SSHG_03398 (GntR-family regulatory protein) in Streptomyces albus

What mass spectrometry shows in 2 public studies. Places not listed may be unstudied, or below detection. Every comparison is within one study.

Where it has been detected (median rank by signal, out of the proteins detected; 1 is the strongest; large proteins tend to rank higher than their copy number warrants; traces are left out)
• cultured cells — rank 940 of 1900 (1 study)

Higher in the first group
• Streptomyces albus cultures grown in test tubes for 1 day; 1 copy of CYP119 vs control strain without CYP119: 1.8-fold (n=6)
• Streptomyces albus cultures grown in test tubes for 1 day; 3 copies of CYP119 vs control strain without CYP119: 1.8-fold (n=6)